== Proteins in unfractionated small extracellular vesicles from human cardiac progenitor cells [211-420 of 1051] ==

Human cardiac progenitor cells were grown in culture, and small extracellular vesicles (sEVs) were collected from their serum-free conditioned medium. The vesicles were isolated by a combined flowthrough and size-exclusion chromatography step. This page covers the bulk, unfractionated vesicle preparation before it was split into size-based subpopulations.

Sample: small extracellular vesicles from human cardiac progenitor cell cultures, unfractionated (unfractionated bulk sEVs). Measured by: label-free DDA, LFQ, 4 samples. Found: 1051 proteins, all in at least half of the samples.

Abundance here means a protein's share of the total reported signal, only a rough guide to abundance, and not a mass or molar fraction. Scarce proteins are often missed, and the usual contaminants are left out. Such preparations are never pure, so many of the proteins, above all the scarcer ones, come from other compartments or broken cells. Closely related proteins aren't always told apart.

Sushi, von Willebrand factor type A, EGF and pentraxin domain-containing protein 1 (SVEP1)	0.028%, usual location: secreted and nucleus
T-complex protein 1 subunit alpha (TCP1)	0.028%, usual location: cytoplasm and cytosol
Metalloproteinase inhibitor 2 (TIMP2)	0.028%, usual location: secreted
14-3-3 protein gamma (YWHAG)	0.027%, usual location: cytoplasm and cytosol
Junction plakoglobin (JUP)	0.027%, usual location: cell junction and adherens junction
L-lactate dehydrogenase B chain (LDHB)	0.027%, usual location: cytoplasm and mitochondrion
Platelet endothelial cell adhesion molecule (PECAM1)	0.027%, usual location: cell membrane and membrane raft
Small ribosomal subunit protein uS5 (RPS2)	0.026%, usual location: cytoplasm and nucleus
Hepatocyte growth factor (HGF)	0.026%
Guanine nucleotide-binding protein G(s) subunit alpha isoforms XLas (GNAS)	0.026%, usual location: cell membrane and apical cell membrane
GTP-binding nuclear protein Ran (RAN)	0.026%, usual location: nucleus and cytoplasm
14-3-3 protein theta (YWHAQ)	0.026%, usual location: cytoplasm
Cytoplasmic dynein 1 heavy chain 1 (DYNC1H1)	0.026%, usual location: cytoplasm and cytoskeleton
Protein disulfide-isomerase (P4HB)	0.026%, usual location: endoplasmic reticulum and melanosome
Annexin A11 (ANXA11)	0.025%, usual location: cytoplasm and melanosome
Barrier-to-autointegration factor (BANF1)	0.025%, usual location: nucleus and chromosome
Guanine nucleotide-binding protein subunit beta-4 (GNB4)	0.025%
Voltage-dependent calcium channel subunit alpha-2/delta-1 (CACNA2D1)	0.025%, usual location: membrane and cell membrane
Large ribosomal subunit protein eL15 (RPL15)	0.025%, usual location: cytoplasm
Beta-2-microglobulin (B2M)	0.025%, usual location: secreted and cell surface
2',3'-cyclic-nucleotide 3'-phosphodiesterase (CNP)	0.025%, usual location: membrane and melanosome
Glutathione hydrolase 5 proenzyme (GGT5)	0.025%, usual location: membrane
Small ribosomal subunit protein eS4, X isoform (RPS4X)	0.025%, usual location: cytoplasm and nucleus
Brain acid soluble protein 1 (BASP1)	0.025%, usual location: cell membrane and cell projection
Multifunctional procollagen lysine hydroxylase and glycosyltransferase LH3 (PLOD3)	0.025%, usual location: rough endoplasmic reticulum and endoplasmic reticulum
14-3-3 protein beta/alpha (YWHAB)	0.024%, usual location: cytoplasm and melanosome
Importin-5 (IPO5)	0.024%, usual location: cytoplasm and nucleus
Serpin H1 (SERPINH1)	0.024%, usual location: endoplasmic reticulum
Filamin-B (FLNB)	0.024%, usual location: cytoplasm and cell cortex
Tetraspanin-9 (TSPAN9)	0.024%, usual location: membrane
GTPase NRas (NRAS)	0.023%, usual location: cell membrane and Golgi
Bifunctional phosphoribosylaminoimidazole carboxylase/phosphoribosylaminoimidazole succinocarboxamide synthetase (PAICS)	0.023%
Raftlin (RFTN1)	0.023%, usual location: cell membrane and cytoplasm
Ras-related protein R-Ras (RRAS)	0.023%, usual location: cell membrane
Thymosin beta-4 (TMSB4X)	0.023%, usual location: cytoplasm and cytoskeleton
Fibrillin-2 (FBN2)	0.023%, usual location: secreted and extracellular space
Catenin delta-1 (CTNND1)	0.022%, usual location: cell junction and adherens junction
Complement C1r subcomponent (C1R)	0.022%, usual location: secreted and cell surface
Ras-related C3 botulinum toxin substrate 2 (RAC2)	0.022%, usual location: cytoplasm
Immunoglobulin superfamily member 8 (IGSF8)	0.022%, usual location: cell membrane
Ras-related protein Rab-7a (RAB7A)	0.022%, usual location: cytoplasmic vesicle and phagosome membrane
Protein S100-A11 (S100A11)	0.022%, usual location: cytoplasm and nucleus
Large ribosomal subunit protein uL30 (RPL7)	0.022%, usual location: cytoplasm
Ubiquitin-conjugating enzyme E2 D2 (UBE2D2/UBE2D3)	0.022%
Lysosome-associated membrane glycoprotein 1 (LAMP1)	0.021%, usual location: lysosome and endosome membrane
Integrin alpha-4 (ITGA4)	0.021%, usual location: membrane
Dihydropyrimidinase-related protein 2 (DPYSL2)	0.021%, usual location: cytoplasm and cytosol
Tetraspanin-14 (TSPAN14)	0.021%, usual location: cell membrane
Ras-related protein Rab-11B (RAB11B/RAB11A)	0.02%, usual location: recycling endosome membrane and cytoplasmic vesicle
Large ribosomal subunit protein uL3 (RPL3)	0.02%, usual location: nucleus and nucleolus
Protocadherin Fat 4 (FAT4)	0.02%, usual location: membrane
Large ribosomal subunit protein uL4 (RPL4)	0.02%, usual location: cytoplasm
C-type lectin domain family 11 member A (CLEC11A)	0.02%, usual location: cytoplasm and secreted
Matrix metalloproteinase-14 (MMP14)	0.02%, usual location: cell membrane and melanosome
Protein-glutamine gamma-glutamyltransferase 2 (TGM2)	0.02%, usual location: cytoplasm and cytosol
Ras-related C3 botulinum toxin substrate 1 (RAC1/RAC3)	0.02%, usual location: cell membrane and melanosome
Integrin beta-5 (ITGB5)	0.02%, usual location: cell membrane
Neuroblast differentiation-associated protein AHNAK (AHNAK)	0.019%, usual location: nucleus
Coiled-coil domain-containing protein 80 (CCDC80)	0.019%, usual location: secreted and extracellular space
Phosphoglycerate mutase 1 (PGAM1/PGAM2)	0.019%
Cullin-associated NEDD8-dissociated protein 1 (CAND1)	0.019%, usual location: cytoplasm and nucleus
Lumican (LUM)	0.019%, usual location: secreted and extracellular space
Guanine nucleotide-binding protein subunit alpha-11 (GNA11)	0.019%, usual location: cell membrane and cytoplasm
Transgelin-2 (TAGLN2)	0.019%
Fibulin-2 (FBLN2)	0.018%, usual location: secreted and extracellular space
Large ribosomal subunit protein uL22 (RPL17)	0.018%, usual location: cytoplasm
Rho GDP-dissociation inhibitor 1 (ARHGDIA)	0.018%, usual location: cytoplasm
Beta-1,4-galactosyltransferase 5 (B4GALT5)	0.018%, found in 2 of 4, usual location: Golgi
Ras-related protein Rab-14 (RAB14)	0.018%, usual location: recycling endosome and early endosome membrane
Target of Nesh-SH3 (ABI3BP)	0.018%, usual location: secreted
Tumor necrosis factor-inducible gene 6 protein (TNFAIP6)	0.018%, usual location: secreted
Chondroitin sulfate proteoglycan 4 (CSPG4)	0.018%, usual location: cell membrane and apical cell membrane
Glucose-6-phosphate 1-dehydrogenase (G6PD)	0.018%, usual location: cytoplasm and cytosol
Serine/threonine-protein phosphatase PP1-alpha catalytic subunit (PPP1CA)	0.017%, usual location: cytoplasm and nucleus
ATP-dependent 6-phosphofructokinase, platelet type (PFKP)	0.017%, usual location: cytoplasm
Podocan (PODN)	0.017%, usual location: secreted and extracellular space
Protein S100-A6 (S100A6)	0.017%, usual location: nucleus and cytoplasm
Vacuolar protein sorting-associated protein 28 homolog (VPS28)	0.017%, usual location: cell membrane and late endosome membrane
Serine protease HTRA3 (HTRA3)	0.017%, usual location: secreted
Integrin beta-3 (ITGB3)	0.017%, usual location: cell membrane and cell projection
Ephrin type-B receptor 2 (EPHB2)	0.017%, usual location: cell membrane and cell projection
Alpha-1,3-mannosyl-glycoprotein 2-beta-N-acetylglucosaminyltransferase (MGAT1)	0.017%, usual location: Golgi and cytoplasm
Programmed cell death protein 6 (PDCD6)	0.017%, usual location: endoplasmic reticulum and cytoplasmic vesicle
Small ribosomal subunit protein eS1 (RPS3A)	0.016%, usual location: cytoplasm and nucleus
Alpha-1,6-mannosylglycoprotein 6-beta-N-acetylglucosaminyltransferase A (MGAT5)	0.016%, usual location: Golgi and secreted
Poly(rC)-binding protein 1 (PCBP1)	0.016%, usual location: nucleus and cytoplasm
F-actin-capping protein subunit beta (CAPZB)	0.016%, usual location: cytoplasm and cytoskeleton
Tyrosine-protein kinase Yes (YES1)	0.016%, usual location: cell membrane and cytoplasm
Nucleoside diphosphate kinase B (NME2/NME2P1)	0.016%, usual location: cytoplasm and cell projection
Alpha-actinin-1 (ACTN1)	0.016%, usual location: cytoplasm and cytoskeleton
Guanine nucleotide-binding protein G(i) subunit alpha-3 (GNAI3)	0.015%, usual location: cytoplasm and cell membrane
Fermitin family homolog 2 (FERMT2)	0.015%, usual location: cytoplasm and cell cortex
Actin-related protein 3 (ACTR3)	0.015%, usual location: cytoplasm and cytoskeleton
Disintegrin and metalloproteinase domain-containing protein 9 (ADAM9)	0.015%, usual location: cell membrane and secreted
Titin (TTN)	0.015%, found in 3 of 4, usual location: cytoplasm and nucleus
Histone H2AX (H2AX/H2AC1)	0.015%, found in 3 of 4, usual location: nucleus and chromosome
Protein HEG homolog 1 (HEG1)	0.015%, usual location: cell membrane and cell junction
Integrin alpha-6 (ITGA6)	0.015%, usual location: cell membrane
Synaptosomal-associated protein 23 (SNAP23)	0.015%, usual location: cell membrane and synapse
Myoferlin (MYOF)	0.015%, usual location: cell membrane and nucleus
Small ribosomal subunit protein eS6 (RPS6)	0.015%, usual location: cytoplasm and nucleus
Glucose-6-phosphate isomerase (GPI)	0.014%, usual location: cytoplasm and secreted
Sorting nexin-13 (SNX13)	0.014%, usual location: early endosome membrane
Tetraspanin-6 (TSPAN6)	0.014%, usual location: membrane
Vacuolar protein sorting-associated protein 37B (VPS37B)	0.014%, usual location: late endosome membrane
HLA class I histocompatibility antigen, A alpha chain (HLA-A)	0.014%, usual location: cell membrane and endoplasmic reticulum
Fatty acid synthase (FASN)	0.014%, usual location: cytoplasm and melanosome
Small ribosomal subunit protein uS3 (RPS3)	0.014%, usual location: cytoplasm and nucleus
Ras-related protein Rab-5C (RAB5C)	0.014%, usual location: cell membrane and early endosome membrane
Disco-interacting protein 2 homolog B (DIP2B)	0.014%, usual location: cell projection and dendrite
Coatomer subunit beta (COPB1)	0.014%, usual location: cytoplasm and Golgi
Cathepsin B (CTSB)	0.014%, usual location: lysosome and melanosome
ATP-citrate synthase (ACLY)	0.014%, usual location: cytoplasm and cytosol
Sodium-coupled neutral amino acid symporter 2 (SLC38A2)	0.014%, usual location: cell membrane
Endothelin-converting enzyme 1 (ECE1)	0.014%, usual location: cell membrane
Elongation factor 1-gamma (EEF1G)	0.014%
Thymosin beta-10 (TMSB10)	0.013%, usual location: cytoplasm and cytoskeleton
Protein eva-1 homolog B (EVA1B)	0.013%, usual location: membrane
Transgelin (TAGLN)	0.013%, usual location: cytoplasm
Thioredoxin (TXN)	0.013%, usual location: nucleus and cytoplasm
Large ribosomal subunit protein eL8 (RPL7A)	0.013%, usual location: cytoplasm
Eukaryotic translation initiation factor 5A-1 (EIF5A/EIF5AL1/EIF5A2)	0.013%, usual location: cytoplasm and nucleus
Gap junction alpha-1 protein (GJA1)	0.013%, usual location: cell membrane and cell junction
CD63 antigen (CD63)	0.013%, usual location: cell membrane and lysosome
Urokinase plasminogen activator surface receptor (PLAUR)	0.013%, usual location: cell membrane and cell projection
Lysosomal acid glucosylceramidase (GBA1)	0.013%, usual location: lysosome
Heterogeneous nuclear ribonucleoprotein K (HNRNPK)	0.013%, usual location: cytoplasm and nucleus
Calpain-2 catalytic subunit (CAPN2)	0.013%, usual location: cytoplasm and cell membrane
Peptidyl-glycine alpha-amidating monooxygenase (PAM)	0.013%, usual location: cytoplasmic vesicle and secretory vesicle membrane
Exportin-1 (XPO1)	0.013%, usual location: cytoplasm and nucleus
Protein-tyrosine sulfotransferase 1 (TPST1)	0.012%, usual location: Golgi
Large ribosomal subunit protein uL16 (RPL10)	0.012%, usual location: cytoplasm
Laminin subunit alpha-2 (LAMA2)	0.012%, usual location: secreted and extracellular space
Adhesion G protein-coupled receptor E5 (ADGRE5)	0.012%, usual location: cell membrane and secreted
Small ribosomal subunit protein uS9 (RPS16)	0.012%, usual location: cytoplasm and nucleus
Olfactomedin-like protein 3 (OLFML3)	0.012%, usual location: secreted
Macrophage migration inhibitory factor (MIF)	0.012%, usual location: secreted and cytoplasm
Large ribosomal subunit protein eL6 (RPL6)	0.012%, usual location: cytoplasm and cytosol
Nucleophosmin (NPM1)	0.012%, usual location: nucleus and nucleolus
Tubulin beta-6 chain (TUBB6)	0.012%, usual location: cytoplasm and cytoskeleton
Importin subunit alpha-3 (KPNA4)	0.012%, usual location: cytoplasm and nucleus
Plastin-3 (PLS3)	0.011%, usual location: cytoplasm
Alanine--tRNA ligase, cytoplasmic (AARS1)	0.011%, usual location: cytoplasm and nucleus
Adenosylhomocysteinase (AHCY)	0.011%, usual location: cytoplasm and melanosome
Proteasome activator complex subunit 2 (PSME2)	0.011%
Ras-related protein R-Ras2 (RRAS2)	0.011%, usual location: cell membrane and Golgi
Filamin-C (FLNC)	0.011%, usual location: cytoplasm and membrane
Neurogenic locus notch homolog protein 2 (NOTCH2)	0.011%, usual location: cell membrane and nucleus
Rho-related GTP-binding protein RhoG (RHOG)	0.011%, usual location: cell membrane
Transferrin receptor protein 1 (TFRC)	0.011%, usual location: cell membrane and melanosome
Adenosine kinase (ADK)	0.011%, usual location: nucleus and cytoplasm
Transportin-1 (TNPO1)	0.011%, usual location: cytoplasm and nucleus
Mitogen-activated protein kinase kinase kinase kinase 4 (MAP4K4)	0.011%, usual location: cytoplasm
Plasma membrane calcium-transporting ATPase 4 (ATP2B4)	0.011%, usual location: cell membrane and cell projection
Multivesicular body subunit 12A (MVB12A)	0.011%, usual location: cytoplasm and nucleus
Sodium/potassium-transporting ATPase subunit beta-3 (ATP1B3)	0.011%, usual location: apical cell membrane and basolateral cell membrane
Destrin (DSTN)	0.011%
Staphylococcal nuclease domain-containing protein 1 (SND1)	0.011%, usual location: cytoplasm and nucleus
Cathepsin D (CTSD)	0.011%, usual location: lysosome and melanosome
Ras-related protein Rab-35 (RAB35)	0.011%, usual location: cell membrane and membrane
Follistatin-related protein 1 (FSTL1)	0.01%, usual location: secreted
Scaffold protein ILK (ILK)	0.01%, usual location: cell junction and focal adhesion
Small ribosomal subunit protein eS26 (RPS26/RPS26P11)	0.01%, usual location: cytoplasm and cytosol
45 kDa calcium-binding protein (SDF4)	0.01%, usual location: Golgi and cytoplasm
Large ribosomal subunit protein eL20 (RPL18A)	0.01%, usual location: cytoplasm
Complement decay-accelerating factor (CD55)	0.01%, usual location: cell membrane and secreted
Glycogen phosphorylase, brain form (PYGB)	0.01%
Trifunctional purine biosynthetic protein adenosine-3 (GART)	0.01%
Adipocyte enhancer-binding protein 1 (AEBP1)	0.0098%, usual location: secreted and cytoplasm
Aminoacyl tRNA synthase complex-interacting multifunctional protein 1 (AIMP1)	0.0098%, usual location: nucleus and cytoplasm
MAM domain-containing protein 2 (MAMDC2)	0.0098%, usual location: secreted and extracellular space
Spliceosome RNA helicase DDX39B (DDX39B)	0.0098%, usual location: nucleus and cytoplasm
14-3-3 protein eta (YWHAH)	0.0097%
Carbonyl reductase [NADPH] 1 (CBR1)	0.0097%, usual location: cytoplasm
OX-2 membrane glycoprotein (CD200)	0.0097%, usual location: cell membrane
Cytoplasmic aconitate hydratase (ACO1)	0.0096%, usual location: cytoplasm and cytosol
F-actin-capping protein subunit alpha-1 (CAPZA1)	0.0096%, usual location: cytoplasm and cytoskeleton
60 kDa heat shock protein, mitochondrial (HSPD1)	0.0095%, usual location: mitochondrion
Calsyntenin-1 (CLSTN1)	0.0095%, usual location: postsynaptic cell membrane and endoplasmic reticulum
Coatomer subunit gamma-1 (COPG1)	0.0094%, usual location: cytoplasm and Golgi
Lysosome membrane protein 2 (SCARB2)	0.0093%, usual location: lysosome
Large ribosomal subunit protein eL14 (RPL14)	0.0093%, usual location: cytoplasm
Large ribosomal subunit protein uL18 (RPL5)	0.0093%, usual location: cytoplasm and nucleus
C-type mannose receptor 2 (MRC2)	0.0092%, found in 3 of 4, usual location: membrane
Ras-related protein Rab-1A (RAB1A)	0.0092%, usual location: Golgi and endoplasmic reticulum
Nucleosome assembly protein 1-like 1 (NAP1L1)	0.009%, usual location: nucleus and melanosome
BMP-binding endothelial regulator protein (BMPER)	0.009%, usual location: secreted
Annexin A3 (ANXA3)	0.009%
Large ribosomal subunit protein eL18 (RPL18)	0.0089%, usual location: cytoplasm and cytosol
Transketolase (TKT)	0.0089%
Keratin, type I cytoskeletal 18 (KRT18)	0.0088%, usual location: nucleus and cytoplasm
Tumor susceptibility gene 101 protein (TSG101)	0.0088%, usual location: cytoplasm and early endosome membrane
Large ribosomal subunit protein uL1 (RPL10A)	0.0087%, usual location: cytoplasm
Copine-3 (CPNE3)	0.0087%, usual location: nucleus and cytoplasm
Clusterin (CLU)	0.0087%, usual location: secreted and cytoplasm
Small ribosomal subunit protein uS13 (RPS18)	0.0087%, usual location: cytoplasm
Dynamin-1-like protein (DNM1L)	0.0087%, usual location: cytoplasm and cytosol
Integral membrane protein 2B (ITM2B)	0.0086%, usual location: Golgi and cell membrane
CUB domain-containing protein 1 (CDCP1)	0.0086%, usual location: cell membrane and secreted
Thy-1 membrane glycoprotein (THY1)	0.0086%, usual location: cell membrane
von Willebrand factor A domain-containing protein 1 (VWA1)	0.0085%, usual location: secreted and extracellular space
Proteasome activator complex subunit 1 (PSME1)	0.0085%
Ras-related protein Rap-2b (RAP2B)	0.0084%, usual location: recycling endosome membrane
Growth arrest-specific protein 6 (GAS6)	0.0084%, usual location: secreted
UDP-N-acetylhexosamine pyrophosphorylase (UAP1)	0.0083%, usual location: cytoplasm and cytosol
Actin-related protein 2 (ACTR2)	0.0082%, usual location: cytoplasm and cytoskeleton
Syntaxin-binding protein 3 (STXBP3)	0.0082%, usual location: cytoplasm and cytosol
Eukaryotic translation initiation factor 2 subunit 3 (EIF2S3/EIF2S3B)	0.0081%, usual location: cytoplasm and cytosol
Fibulin-1 (FBLN1)	0.008%, usual location: secreted and extracellular space
Long-chain-fatty-acid--CoA ligase 4 (ACSL4)	0.008%, usual location: mitochondrion and peroxisome